# Obp57a – General odorant-binding protein 57a in Drosophila melanogaster [Q8MKK0]

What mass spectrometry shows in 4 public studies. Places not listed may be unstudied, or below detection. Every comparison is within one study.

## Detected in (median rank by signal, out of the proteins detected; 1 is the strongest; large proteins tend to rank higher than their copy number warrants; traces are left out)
• female reproductive tract; no. 520 of 1700 (1 study)
• whole body; no. 2600 of 4900 (2 studies, 2000 to 3200)

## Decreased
• adult female Drosophila melanogaster at day 4 | Lsp2 RNAi vs lacZ RNAi control | 1.8× (n=6)